**Mus musculus Vcpkmt Protein N-lysine methyltransferase METTL21D**

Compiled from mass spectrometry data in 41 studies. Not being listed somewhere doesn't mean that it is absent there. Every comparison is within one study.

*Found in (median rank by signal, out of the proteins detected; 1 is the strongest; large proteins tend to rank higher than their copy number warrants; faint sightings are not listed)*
  pancreatic cancer cells — no. 1600 of 7100 (1 study)
  oocytes — no. 1500 of 3600 (4 studies, 1300 to 2900)
  C2C12 myotubes — no. 1600 of 3600 (1 study)
  full-grown oocytes — no. 1700 of 3400 (1 study)
  small cell lung cancer cells — no. 2300 of 5700 (1 study)
  oocytes and preimplantation embryos — no. 1500 of 2600 (1 study)
  late 1-cell embryo — no. 2400 of 5200 (2 studies, 2000 to 2700)
  late 2-cell embryo — no. 2400 of 5200 (2 studies, 2000 to 2800)
  pancreatic cancer organoids — no. 2400 of 5100 (1 study)
  MII oocytes — no. 2500 of 5200 (2 studies, 2300 to 2800)
  BV-2 cells — no. 3300 of 7100 (2 studies, 2600 to 4100)
  primary myoblasts — no. 3100 of 6000 (1 study)
  microglia — no. 3600 of 7800 (2 studies, 3500 to 3700)
  MH22a cells — no. 3400 of 6300 (1 study)
  visceral adipose tissue — no. 4200 of 8700 (1 study)
  spinal cord stem cell cultures — no. 4100 of 7700 (1 study)
  RAW264.7 cells — no. 3700 of 6200 (1 study)
  CD4+ T cells — no. 3800 of 6100 (3 studies, 3700 to 4900)
  IMG microglial cells — no. 4300 of 7300 (1 study)
  Th2 cells — no. 4300 of 7100 (1 study)
  activated B cells — no. 4600 of 7800 (2 studies, 3500 to 5700)
  subcutaneous adipose tissue — no. 4900 of 8700 (1 study)
  CD8+ T cells — no. 4700 of 7500 (2 studies)
  MutuDC cells — no. 4400 of 6400 (1 study)
  hippocampus — no. 4900 of 7300 (1 study)
  T cells — no. 5200 of 7400 (1 study)
  brain — no. 6500 of 9900 (1 study)

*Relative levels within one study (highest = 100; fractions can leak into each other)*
  BV-2 cells 100, cultured microglia 29, microglia 6
  fractions of neural stem cells: cytosol 100, whole 47

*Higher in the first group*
  activated vs naive, in primary B cells from mouse lymph nodes: 2.2× (n=3)
  TLR9 ligand added vs none, in wild-type B cells stimulated with anti-IgM and anti-CD40, in splenic CD23+ B cells from mice, purified and stimulated in vitro: 1.7× (n=4)
  TLR9 ligand added vs none, in Rock1 knockout B cells stimulated with anti-IgM and anti-CD40, in splenic CD23+ B cells from mice, purified and stimulated in vitro: 1.7× (n=4)
  anti-CD40 + IL-4 (40 h) vs naive, in B cells purified from lymph nodes of adult C57BL/6 mice: 3.1× (n=3)
  anti-IgM (40 h) vs naive, in B cells purified from lymph nodes of adult C57BL/6 mice: 3.5× (n=3)
  anti-IgM + anti-CD40 (40 h) vs naive, in B cells purified from lymph nodes of adult C57BL/6 mice: 7× (n=3)
  anti-IgM + anti-CD40 + IL-4 (40 h) vs naive, in B cells purified from lymph nodes of adult C57BL/6 mice: 3.5× (n=3)
  anti-IgM + IL-4 (40 h) vs naive, in B cells purified from lymph nodes of adult C57BL/6 mice: 6.2× (n=3)
  CD3/CD28 stimulation for 48 h vs not stimulated, Foxk1 knockout, in CD8+ T cells from wild-type mice: 2× (n=4)
  day 3 vs day 0 of reprogramming, wild-type, in mouse embryonic fibroblasts and early iPSC colonies during reprogramming with Yamanaka factors: 2.3× (n=3)
  hepatocyte-specific Atg7 knockout vs control, in cytoplasmic fraction of livers from 3-month-old C57BL/6 mice: 4.7×
  Tmed6 knockdown vs control, in mouse MIN6 pancreatic beta-cells: 2.4× (n=4)
  postnatal day 15 vs day 10, in oocytes isolated from mouse ovaries: 2.6× (n=6)

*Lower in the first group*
  Myc knockout vs control, in splenic follicular B cells from mice, sorted and activated in culture with anti-IgM and IL-4 for 24 h: 1.6× (n=3)
  blastocyst vs full-grown oocyte, in blastocysts from C57BL/6J female x PWK/PhJ male mice, cultured in vitro from 8-cell embryos vs full-grown oocytes of C57BL/6J female mice: quantified only in Full-grown oocyte (n=2)
  CYLD-deficient vs wild-type, day 3 of reprogramming, in mouse embryonic fibroblasts and early iPSC colonies during reprogramming with Yamanaka factors: 2.6× (n=3)
  CYLD-deficient vs wild-type, day 4 of reprogramming, in mouse embryonic fibroblasts and early iPSC colonies during reprogramming with Yamanaka factors: 1.9× (n=3)
  zygotene vs leptotene spermatocytes, in sorted male germ cells from mouse testis: 1.7× (n=3)